## Dolichyl-phosphate beta-glucosyltransferase (H43I07.3a), Caenorhabditis elegans

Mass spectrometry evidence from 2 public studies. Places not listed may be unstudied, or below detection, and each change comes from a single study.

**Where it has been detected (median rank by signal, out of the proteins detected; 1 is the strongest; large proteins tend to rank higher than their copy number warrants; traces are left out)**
* whole body	no. 2300 of 5800 (2 studies)
* L4 larva	no. 2400 of 6000 (1 study)

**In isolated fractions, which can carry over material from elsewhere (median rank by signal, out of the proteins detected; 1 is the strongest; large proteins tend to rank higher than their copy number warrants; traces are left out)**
* L4 larva, mitochondria	no. 1100 of 5900 (1 study)